== Heteroous nuclear ribonucleoprotein R (HNRNPR) in Felis catus ==

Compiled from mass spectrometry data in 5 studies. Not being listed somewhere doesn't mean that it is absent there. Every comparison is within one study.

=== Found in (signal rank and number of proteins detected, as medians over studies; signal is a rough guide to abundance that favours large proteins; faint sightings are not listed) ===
* renal medulla | rank 230 of 2400 (1 study)
* renal cortex | rank 310 of 2600 (1 study)
* brain | rank 280 of 1300 (1 study)
* oocytes | rank 640 of 3200 (1 study)
* blood serum | rank 800 of 1600 (1 study)
* connective tissue | rank 1000 of 1800 (1 study)